## Proteome of the human HCMEC/D3 immortalized brain endothelial cell line [1-228 of 7754]

HCMEC/D3 is a widely used human brain microvascular endothelial line, immortalized with telomerase and SV40 large T antigen, and is often used as a simple blood-brain barrier model. Cells were grown in EGM-2 endothelial medium over consecutive passages and harvested at confluence for whole-cell proteomics.

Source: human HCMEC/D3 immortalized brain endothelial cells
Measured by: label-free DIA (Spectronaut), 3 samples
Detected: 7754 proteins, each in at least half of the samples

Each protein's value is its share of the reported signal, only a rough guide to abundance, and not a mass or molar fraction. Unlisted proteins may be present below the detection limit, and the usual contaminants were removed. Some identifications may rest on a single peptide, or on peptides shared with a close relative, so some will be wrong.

| rank | symbol | protein name | abundance (%) | seen in |
| --- | --- | --- | --- | --- |
| 1 | ACTG1 | Actin, cytoplasmic 2 | 3.3 | 3/3 |
| 2 | EEF1A1 | Elongation factor 1-alpha 1 | 1.4 | 3/3 |
| 3 | TUBA1B | Tubulin alpha-1B chain | 1.3 | 3/3 |
| 4 | H4C1 | Histone H4 | 1.1 | 3/3 |
| 5 | VIM | Vimentin | 1.1 | 3/3 |
| 6 | GAPDH | Glyceraldehyde-3-phosphate dehydrogenase | 1.1 | 3/3 |
| 7 | H2BC3 | Histone H2B type 1-B | 1.1 | 3/3 |
| 8 | HSPA1A/HSPA1B | Heat shock 70 kDa protein 1A | 1 | 3/3 |
| 9 | H2AX | Histone H2AX | 1 | 3/3 |
| 10 | ANXA2 | Annexin A2 | 0.92 | 3/3 |
| 11 | TUBB | Tubulin beta chain | 0.79 | 3/3 |
| 12 | LGALS1 | Galectin-1 | 0.66 | 3/3 |
| 13 | ENO1 | Alpha-enolase | 0.65 | 3/3 |
| 14 | H3C15 | Histone H3.2 | 0.62 | 3/3 |
| 15 | H1-4 | Histone H1.4 | 0.58 | 3/3 |
| 16 | KRT8 | Keratin, type II cytoskeletal 8 | 0.57 | 3/3 |
| 17 | HSP90AB1 | Heat shock protein HSP 90-beta | 0.56 | 3/3 |
| 18 | CFL1 | Cofilin-1 | 0.54 | 3/3 |
| 19 | HSPA8 | Heat shock cognate 71 kDa protein | 0.54 | 3/3 |
| 20 | PFN1 | Profilin-1 | 0.52 | 3/3 |
| 21 | H2BC12/H2BC12L/H2BC5/… | Histone H2B type 1-K | 0.5 | 3/3 |
| 22 | H1-5 | Histone H1.5 | 0.5 | 3/3 |
| 23 | RPS27A | Ubiquitin-ribosomal protein eS31 fusion protein | 0.5 | 3/3 |
| 24 | PPIA | Peptidyl-prolyl cis-trans isomerase A | 0.48 | 3/3 |
| 25 | TUBB4B | Tubulin beta-4B chain | 0.46 | 3/3 |
| 26 | PKM | Pyruvate kinase PKM | 0.43 | 3/3 |
| 27 | S100A10 | Protein S100-A10 | 0.39 | 3/3 |
| 28 | TPI1 | Triosephosphate isomerase | 0.38 | 3/3 |
| 29 | NCL | Nucleolin | 0.35 | 3/3 |
| 30 | LDHB | L-lactate dehydrogenase B chain | 0.34 | 3/3 |
| 31 | HNRNPA1L2 | Heterogeneous nuclear ribonucleoprotein A1-like 2 | 0.34 | 3/3 |
| 32 | ACTA2 | Actin, aortic smooth muscle | 0.3 | 3/3 |
| 33 | HNRNPA2B1 | Heterogeneous nuclear ribonucleoproteins A2/B1 | 0.29 | 3/3 |
| 34 | ANXA1 | Annexin A1 | 0.29 | 3/3 |
| 35 | PRDX1 | Peroxiredoxin-1 | 0.29 | 3/3 |
| 36 | ALDOA | Fructose-bisphosphate aldolase A | 0.29 | 3/3 |
| 37 | HLA-A | HLA class I histocompatibility antigen, A alpha chain | 0.28 | 3/3 |
| 38 | HNRNPK | Heterogeneous nuclear ribonucleoprotein K | 0.28 | 3/3 |
| 39 | YWHAZ | 14-3-3 protein zeta/delta | 0.28 | 3/3 |
| 40 | S100A11 | Protein S100-A11 | 0.27 | 3/3 |
| 41 | CALR | Calreticulin | 0.26 | 3/3 |
| 42 | HNRNPC | Heterogeneous nuclear ribonucleoproteins C1/C2 | 0.26 | 3/3 |
| 43 | RTN4 | Reticulon-4 | 0.26 | 3/3 |
| 44 | NPM1 | Nucleophosmin | 0.25 | 3/3 |
| 45 | S100A6 | Protein S100-A6 | 0.25 | 3/3 |
| 46 | TRAP1 | Heat shock protein 75 kDa, mitochondrial | 0.25 | 3/3 |
| 47 | ACTN1 | Alpha-actinin-1 | 0.25 | 3/3 |
| 48 | ATP5F1B | ATP synthase F(1) complex subunit beta, mitochondrial | 0.24 | 3/3 |
| 49 | HNRNPD | Heterogeneous nuclear ribonucleoprotein D0 | 0.23 | 3/3 |
| 50 | HSPD1 | 60 kDa heat shock protein, mitochondrial | 0.23 | 3/3 |
| 51 | SLC25A5 | ADP/ATP translocase 2 | 0.23 | 3/3 |
| 52 | RPL27A | Large ribosomal subunit protein uL15 | 0.22 | 3/3 |
| 53 | ANXA5 | Annexin A5 | 0.22 | 3/3 |
| 54 | MIF | Macrophage migration inhibitory factor | 0.22 | 3/3 |
| 55 | TUBB2B | Tubulin beta-2B chain | 0.21 | 3/3 |
| 56 | MYL12B/MYL12A | Myosin regulatory light chain 12B | 0.21 | 3/3 |
| 57 | KBTBD3 | Kelch repeat and BTB domain-containing protein 3 | 0.21 | 3/3 |
| 58 | MYL6B | Myosin light chain 6B | 0.21 | 3/3 |
| 59 | EEF1D | Elongation factor 1-delta | 0.21 | 3/3 |
| 60 | HSPB1 | Heat shock protein beta-1 | 0.21 | 3/3 |
| 61 | EEF1B2 | Elongation factor 1-beta | 0.2 | 3/3 |
| 62 | MYH9 | Myosin-9 | 0.2 | 3/3 |
| 63 | BARD1 | BRCA1-associated RING domain protein 1 | 0.2 | 3/3 |
| 64 | RPS14 | Small ribosomal subunit protein uS11 | 0.2 | 3/3 |
| 65 | BUB1 | Mitotic checkpoint serine/threonine-protein kinase BUB1 | 0.2 | 3/3 |
| 66 | FLNA | Filamin-A | 0.19 | 3/3 |
| 67 | LDHA | L-lactate dehydrogenase A chain | 0.19 | 3/3 |
| 68 | FUS | RNA-binding protein FUS | 0.19 | 3/3 |
| 69 | YWHAB | 14-3-3 protein beta/alpha | 0.19 | 3/3 |
| 70 | HSP90AA1 | Heat shock protein HSP 90-alpha | 0.18 | 3/3 |
| 71 | TPM3 | Tropomyosin alpha-3 chain | 0.18 | 3/3 |
| 72 | RAN | GTP-binding nuclear protein Ran | 0.18 | 3/3 |
| 73 | EEF2 | Elongation factor 2 | 0.18 | 3/3 |
| 74 | RPS25 | Small ribosomal subunit protein eS25 | 0.17 | 3/3 |
| 75 | RPL18 | Large ribosomal subunit protein eL18 | 0.17 | 3/3 |
| 76 | RPL6 | Large ribosomal subunit protein eL6 | 0.16 | 3/3 |
| 77 | RPS18 | Small ribosomal subunit protein uS13 | 0.16 | 3/3 |
| 78 | LMNA | Prelamin-A/C | 0.16 | 3/3 |
| 79 | TAGLN2 | Transgelin-2 | 0.16 | 3/3 |
| 80 | HSPA5 | Endoplasmic reticulum chaperone BiP | 0.16 | 3/3 |
| 81 | RPSA | Small ribosomal subunit protein uS2 | 0.15 | 3/3 |
| 82 | EIF5A | Eukaryotic translation initiation factor 5A-1 | 0.15 | 3/3 |
| 83 | PGAM1 | Phosphoglycerate mutase 1 | 0.15 | 3/3 |
| 84 | AHNAK | Neuroblast differentiation-associated protein AHNAK | 0.15 | 3/3 |
| 85 | RPLP0 | Large ribosomal subunit protein uL10 | 0.15 | 3/3 |
| 86 | HSPE1 | 10 kDa heat shock protein, mitochondrial | 0.15 | 3/3 |
| 87 | HSP90B1 | Endoplasmin | 0.15 | 3/3 |
| 88 | YWHAE | 14-3-3 protein epsilon | 0.15 | 3/3 |
| 89 | PCBP2 | Poly(rC)-binding protein 2 | 0.15 | 3/3 |
| 90 | RPS3 | Small ribosomal subunit protein uS3 | 0.14 | 3/3 |
| 91 | YBX1 | Y-box-binding protein 1 | 0.14 | 3/3 |
| 92 | CSTF2T | Cleavage stimulation factor subunit 2 tau variant | 0.14 | 3/3 |
| 93 | DDX17 | Probable ATP-dependent RNA helicase DDX17 | 0.14 | 3/3 |
| 94 | YWHAQ | 14-3-3 protein theta | 0.14 | 3/3 |
| 95 | CLTC | Clathrin heavy chain 1 | 0.14 | 3/3 |
| 96 | CALM1/CALM2/CALM3 | Calmodulin-1 | 0.14 | 3/3 |
| 97 | SET | Protein SET | 0.14 | 3/3 |
| 98 | RPL7A | Large ribosomal subunit protein eL8 | 0.14 | 3/3 |
| 99 | PGK1 | Phosphoglycerate kinase 1 | 0.14 | 3/3 |
| 100 | RDX | Radixin | 0.14 | 3/3 |
| 101 | LASP1 | LIM and SH3 domain protein 1 | 0.14 | 3/3 |
| 102 | RPL12 | Large ribosomal subunit protein uL11 | 0.13 | 3/3 |
| 103 | TPM1 | Tropomyosin alpha-1 chain | 0.13 | 3/3 |
| 104 | PCBP1 | Poly(rC)-binding protein 1 | 0.13 | 3/3 |
| 105 | EIF4A2 | Eukaryotic initiation factor 4A-II | 0.13 | 3/3 |
| 106 | RPL22 | Large ribosomal subunit protein eL22 | 0.13 | 3/3 |
| 107 | RPLP2 | Large ribosomal subunit protein P2 | 0.13 | 3/3 |
| 108 | ATP5F1A | ATP synthase F(1) complex subunit alpha, mitochondrial | 0.13 | 3/3 |
| 109 | RPS19 | Small ribosomal subunit protein eS19 | 0.13 | 3/3 |
| 110 | GSTP1 | Glutathione S-transferase P | 0.13 | 3/3 |
| 111 | CLIC1 | Chloride intracellular channel protein 1 | 0.13 | 2/3 |
| 112 | GSTO1 | Glutathione S-transferase omega-1 | 0.13 | 3/3 |
| 113 | FKBP1A | Peptidyl-prolyl cis-trans isomerase FKBP1A | 0.12 | 3/3 |
| 114 | KRT18 | Keratin, type I cytoskeletal 18 | 0.12 | 3/3 |
| 115 | HNRNPU | Heterogeneous nuclear ribonucleoprotein U | 0.12 | 3/3 |
| 116 | TUBB6 | Tubulin beta-6 chain | 0.12 | 3/3 |
| 117 | NME2 | Nucleoside diphosphate kinase B | 0.12 | 3/3 |
| 118 | NOL3 | Nucleolar protein 3 | 0.12 | 3/3 |
| 119 | RPS8 | Small ribosomal subunit protein eS8 | 0.12 | 3/3 |
| 120 | TKT | Transketolase | 0.12 | 3/3 |
| 121 | RPL13 | Large ribosomal subunit protein eL13 | 0.12 | 3/3 |
| 122 | MSN | Moesin | 0.12 | 3/3 |
| 123 | RPL15 | Large ribosomal subunit protein eL15 | 0.12 | 3/3 |
| 124 | MDH2 | Malate dehydrogenase, mitochondrial | 0.11 | 3/3 |
| 125 | C1QBP | Complement component 1 Q subcomponent-binding protein, mitochondrial | 0.11 | 3/3 |
| 126 | TXN | Thioredoxin | 0.11 | 3/3 |
| 127 | FAU | Ubiquitin-like FUBI-ribosomal protein eS30 fusion protein | 0.11 | 3/3 |
| 128 | RPL14 | Large ribosomal subunit protein eL14 | 0.11 | 3/3 |
| 129 | AKR1B1 | Aldo-keto reductase family 1 member B1 | 0.11 | 3/3 |
| 130 | ARHGDIA | Rho GDP-dissociation inhibitor 1 | 0.11 | 3/3 |
| 131 | XRCC6 | X-ray repair cross-complementing protein 6 | 0.11 | 3/3 |
| 132 | RPL13A | Large ribosomal subunit protein uL13 | 0.11 | 3/3 |
| 133 | PPIB | Peptidyl-prolyl cis-trans isomerase B | 0.11 | 3/3 |
| 134 | HMGA1 | High mobility group protein HMG-I/HMG-Y | 0.11 | 3/3 |
| 135 | CLIC4 | Chloride intracellular channel protein 4 | 0.11 | 3/3 |
| 136 | RPS6 | Small ribosomal subunit protein eS6 | 0.11 | 3/3 |
| 137 | MYL6 | Myosin light polypeptide 6 | 0.1 | 3/3 |
| 138 | PA2G4 | Proliferation-associated protein 2G4 | 0.1 | 3/3 |
| 139 | HSPA9 | Stress-70 protein, mitochondrial | 0.1 | 3/3 |
| 140 | RPL19 | Large ribosomal subunit protein eL19 | 0.1 | 3/3 |
| 141 | RPL17 | Large ribosomal subunit protein uL22 | 0.1 | 3/3 |
| 142 | HNRNPH1 | Heterogeneous nuclear ribonucleoprotein H | 0.1 | 3/3 |
| 143 | NAP1L1 | Nucleosome assembly protein 1-like 1 | 0.1 | 3/3 |
| 144 | RPS10 | Small ribosomal subunit protein eS10 | 0.1 | 3/3 |
| 145 | LMNB2 | Lamin-B2 | 0.1 | 3/3 |
| 146 | PDIA3 | Protein disulfide-isomerase A3 | 0.1 | 3/3 |
| 147 | FLNC | Filamin-C | 0.099 | 3/3 |
| 148 | FASN | Fatty acid synthase | 0.098 | 3/3 |
| 149 | ERH | Enhancer of rudimentary homolog | 0.098 | 3/3 |
| 150 | SLC25A3 | Solute carrier family 25 member 3 | 0.098 | 3/3 |
| 151 | RPS2 | Small ribosomal subunit protein uS5 | 0.097 | 3/3 |
| 152 | TGM2 | Protein-glutamine gamma-glutamyltransferase 2 | 0.097 | 3/3 |
| 153 | GTF3C4 | General transcription factor 3C polypeptide 4 | 0.097 | 3/3 |
| 154 | EEF1G | Elongation factor 1-gamma | 0.097 | 3/3 |
| 155 | VCP | Transitional endoplasmic reticulum ATPase | 0.097 | 3/3 |
| 156 | RPL11 | Large ribosomal subunit protein uL5 | 0.096 | 3/3 |
| 157 | ALDOC | Fructose-bisphosphate aldolase C | 0.096 | 3/3 |
| 158 | P4HB | Protein disulfide-isomerase | 0.095 | 3/3 |
| 159 | RPL7 | Large ribosomal subunit protein uL30 | 0.094 | 3/3 |
| 160 | ZYX | Zyxin | 0.092 | 3/3 |
| 161 | CCT3 | T-complex protein 1 subunit gamma | 0.092 | 3/3 |
| 162 | TMPO | Lamina-associated polypeptide 2, isoform alpha | 0.091 | 3/3 |
| 163 | CAPZA1 | F-actin-capping protein subunit alpha-1 | 0.091 | 3/3 |
| 164 | PHB1 | Prohibitin 1 | 0.091 | 3/3 |
| 165 | RPS3A | Small ribosomal subunit protein eS1 | 0.09 | 3/3 |
| 166 | MLLT6 | Protein AF-17 | 0.09 | 3/3 |
| 167 | HMGB1 | High mobility group protein B1 | 0.09 | 3/3 |
| 168 | SUMO3 | Small ubiquitin-related modifier 3 | 0.089 | 3/3 |
| 169 | RPS5 | Small ribosomal subunit protein uS7 | 0.089 | 3/3 |
| 170 | PTGES3 | Prostaglandin E synthase 3 | 0.089 | 3/3 |
| 171 | CALU | Calumenin | 0.089 | 3/3 |
| 172 | TPM4 | Tropomyosin alpha-4 chain | 0.088 | 3/3 |
| 173 | TPM2 | Tropomyosin beta chain | 0.088 | 3/3 |
| 174 | MDH1 | Malate dehydrogenase, cytoplasmic | 0.088 | 3/3 |
| 175 | CCT8 | T-complex protein 1 subunit theta | 0.088 | 3/3 |
| 176 | RPS9 | Small ribosomal subunit protein uS4 | 0.087 | 3/3 |
| 177 | RACK1 | Small ribosomal subunit protein RACK1 | 0.087 | 3/3 |
| 178 | RPL4 | Large ribosomal subunit protein uL4 | 0.087 | 3/3 |
| 179 | RPL23 | Large ribosomal subunit protein uL14 | 0.086 | 3/3 |
| 180 | RNH1 | Ribonuclease inhibitor | 0.086 | 3/3 |
| 181 | H2AC21 | Histone H2A type 2-B | 0.085 | 3/3 |
| 182 | VDAC1 | Non-selective voltage-gated ion channel VDAC1 | 0.085 | 3/3 |
| 183 | RBBP7 | Histone-binding protein RBBP7 | 0.085 | 3/3 |
| 184 | RAB7A | Ras-related protein Rab-7a | 0.085 | 3/3 |
| 185 | ACTR3 | Actin-related protein 3 | 0.084 | 3/3 |
| 186 | PTMA | Prothymosin alpha | 0.084 | 3/3 |
| 187 | RPL3 | Large ribosomal subunit protein uL3 | 0.084 | 3/3 |
| 188 | HNRNPM | Heterogeneous nuclear ribonucleoprotein M | 0.083 | 3/3 |
| 189 | SYNCRIP | Heterogeneous nuclear ribonucleoprotein Q | 0.082 | 3/3 |
| 190 | VDAC2 | Non-selective voltage-gated ion channel VDAC2 | 0.082 | 3/3 |
| 191 | UBA1 | Ubiquitin-like modifier-activating enzyme 1 | 0.082 | 3/3 |
| 192 | RPN1 | Dolichyl-diphosphooligosaccharide--protein glycosyltransferase subunit 1 | 0.082 | 3/3 |
| 193 | CANX | Calnexin | 0.082 | 3/3 |
| 194 | SRP9 | Signal recognition particle 9 kDa protein | 0.081 | 3/3 |
| 195 | TUFM | Elongation factor Tu, mitochondrial | 0.081 | 3/3 |
| 196 | RANBP1 | Ran-specific GTPase-activating protein | 0.08 | 3/3 |
| 197 | PLEC | Plectin | 0.08 | 3/3 |
| 198 | BSG | Basigin | 0.08 | 3/3 |
| 199 | CAP1 | Adenylyl cyclase-associated protein 1 | 0.08 | 3/3 |
| 200 | SRSF3 | Serine/arginine-rich splicing factor 3 | 0.079 | 3/3 |
| 201 | PRDX3 | Thioredoxin-dependent peroxide reductase, mitochondrial | 0.079 | 3/3 |
| 202 | RPL36 | Large ribosomal subunit protein eL36 | 0.079 | 3/3 |
| 203 | RPS11 | Small ribosomal subunit protein uS17 | 0.079 | 3/3 |
| 204 | RPL8 | Large ribosomal subunit protein uL2 | 0.078 | 3/3 |
| 205 | MVP | Major vault protein | 0.078 | 3/3 |
| 206 | HNRNPA3 | Heterogeneous nuclear ribonucleoprotein A3 | 0.077 | 3/3 |
| 207 | G3BP1 | Ras GTPase-activating protein-binding protein 1 | 0.077 | 3/3 |
| 208 | RPS20 | Small ribosomal subunit protein uS10 | 0.077 | 3/3 |
| 209 | YWHAH | 14-3-3 protein eta | 0.077 | 3/3 |
| 210 | VAPA | Vesicle-associated membrane protein-associated protein A | 0.076 | 3/3 |
| 211 | PAICS | Bifunctional phosphoribosylaminoimidazole carboxylase/phosphoribosylaminoimidazole succinocarboxamide synthetase | 0.076 | 3/3 |
| 212 | RPS28 | Small ribosomal subunit protein eS28 | 0.076 | 3/3 |
| 213 | WDR1 | WD repeat-containing protein 1 | 0.076 | 3/3 |
| 214 | RPS12 | Small ribosomal subunit protein eS12 | 0.076 | 3/3 |
| 215 | H2AC20/H2AC18 | Histone H2A type 2-C | 0.076 | 3/3 |
| 216 | STIP1 | Stress-induced-phosphoprotein 1 | 0.076 | 3/3 |
| 217 | RPL29 | Large ribosomal subunit protein eL29 | 0.075 | 3/3 |
| 218 | ERP29 | Endoplasmic reticulum resident protein 29 | 0.075 | 3/3 |
| 219 | MYH14 | Myosin-14 | 0.074 | 3/3 |
| 220 | PHC3 | Polyhomeotic-like protein 3 | 0.074 | 3/3 |
| 221 | ST13 | Hsc70-interacting protein | 0.074 | 3/3 |
| 222 | EZR | Ezrin | 0.074 | 3/3 |
| 223 | TALDO1 | Transaldolase | 0.073 | 3/3 |
| 224 | MYH10 | Myosin-10 | 0.073 | 3/3 |
| 225 | SRSF2 | Serine/arginine-rich splicing factor 2 | 0.073 | 3/3 |
| 226 | EIF4H | Eukaryotic translation initiation factor 4H | 0.073 | 3/3 |
| 227 | HNRNPDL | Heterogeneous nuclear ribonucleoprotein D-like | 0.073 | 3/3 |
| 228 | PDIA6 | Protein disulfide-isomerase A6 | 0.073 | 3/3 |

Cytoskeletal proteins, translation factors, glycolytic enzymes, heat-shock chaperones and histones dominate the top of the list. HLA class I (HLA-A) is also among the abundant proteins.